# PTGES3 – Prostaglandin E synthase 3 in Bos taurus [Q3ZBF7]

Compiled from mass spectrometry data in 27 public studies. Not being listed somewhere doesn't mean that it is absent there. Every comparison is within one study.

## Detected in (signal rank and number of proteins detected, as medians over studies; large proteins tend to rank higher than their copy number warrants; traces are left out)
corpus luteum — no. 210 of 1700 (1 study)
submandibular gland — no. 280 of 3100 (1 study)
testis — no. 360 of 4400 (1 study)
vitreous humor — no. 180 of 1200 (1 study)
granulosa cells — no. 410 of 4100 (1 study)
MDBK cells (Bos taurus with Caprine alphaherpesvirus 1) — no. 430 of 3100 (1 study)
MDBK cells — no. 460 of 3100 (1 study)
blastocyst — no. 400 of 2300 (1 study)
endometrial epithelial cells — no. 370 of 1700 (1 study)
cumulus cells — no. 420 of 2100 (1 study)
anterior pituitary — no. 640 of 3800 (1 study)
oocytes — no. 360 of 700 (2 studies, 260 to 470)
embryo — no. 770 of 1700 (1 study)
peripheral blood lymphocytes — no. 930 of 1900 (1 study)
soft palate epithelial cells (Bos taurus with Foot-and-mouth disease virus) — no. 1100 of 2400 (1 study)
arcuate nucleus — no. 1500 of 4300 (1 study)
sperm — no. 1000 of 2000 (2 studies, 790 to 1300)
cerebral cortex — no. 840 of 1200 (1 study)
rumen epithelium — no. 1500 of 3000 (1 study)
kidney — no. 2000 of 5200 (1 study)
myoblasts — no. 2400 of 4800 (1 study)

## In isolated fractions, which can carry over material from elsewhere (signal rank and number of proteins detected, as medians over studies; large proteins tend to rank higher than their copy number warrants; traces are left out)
oviduct, decellularized extracellular matrix — no. 100 of 2500 (1 study)
endometrium, decellularized extracellular matrix — no. 110 of 1900 (1 study)
ovarian medulla, decellularized extracellular matrix — no. 140 of 2200 (1 study)
ovarian cortex, decellularized extracellular matrix — no. 130 of 1900 (1 study)
vitreous humor, extracellular vesicles — no. 130 of 970 (1 study)
fetal bovine serum, small extracellular vesicles — no. 200 of 800 (1 study)
uterine fluid, extracellular vesicles — no. 410 of 2100 (1 study)
rod outer segments, membranes — no. 490 of 2900 (1 study)
heart, mitochondria — no. 770 of 3500 (1 study)

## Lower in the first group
corpus luteum of German Fleckvieh dairy cows | pregnancy month >7 vs month 1-2 | 1.9x (n=8)
primary bovine myoblast lines derived from skeletal muscle and expanded in culture | conventional differentiation medium vs undifferentiated myoblasts in myoblast medium | 1.6x (n=2)